rmd-1, Regulator of microtubule dynamics protein 1, Caenorhabditis elegans

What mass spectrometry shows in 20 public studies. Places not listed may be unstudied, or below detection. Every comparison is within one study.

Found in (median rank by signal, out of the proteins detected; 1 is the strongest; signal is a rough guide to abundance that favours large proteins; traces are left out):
* gravid adult | no. 660 of 3400 (1 study)
* embryo | no. 590 of 1900 (1 study)
* whole organism | no. 1200 of 4500 (5 studies, 840 to 2100)
* whole body | no. 1300 of 5100 (6 studies, 670 to 2700)
* whole animal | no. 1900 of 4300 (3 studies, 840 to 2900)
* gonad | no. 1500 of 2500 (1 study)
* young adult | no. 3500 of 5400 (1 study)

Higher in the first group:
* 1-day-old adult Caenorhabditis elegans wild-type worms; cisplatin (300 ug/ml, 6 h) vs untreated: 1.7x (n=4)
* 1-day-old adult Caenorhabditis elegans sek-1 mutant worms; cisplatin (300 ug/ml, 6 h) vs untreated, in sek-1 mutants: 1.9x (n=4)

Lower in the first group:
* insoluble protein aggregates from Caenorhabditis elegans; day 6 vs day 0, wild type: 1.7x (n=3)
* soluble fraction of lysate from non-synchronized hsp-17 deletion Caenorhabditis elegans heated at 37 °C; added Sip1 vs no added chaperone: 2x (n=4)
* whole adult Caenorhabditis elegans worms fed E. coli HT115; tif-1A RNAi vs control RNAi at adult day 12: 1.7x (n=5)
* whole adult Caenorhabditis elegans worms fed E. coli HT115; ncl-1 RNAi vs control RNAi at adult day 2: 1.5x (n=5)
* whole adult Caenorhabditis elegans worms fed E. coli HT115; ncl-1 RNAi vs control RNAi at adult day 12: 1.8x (n=5)
* whole wild-type Caenorhabditis elegans worms grown on E. coli; metformin (100 mM) vs untreated, in wild-type worms: 1.6x (n=3)

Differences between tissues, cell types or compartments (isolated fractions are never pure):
* Caenorhabditis elegans; gonad vs intestine, tissue pooled from five worms: 4x higher (n=4)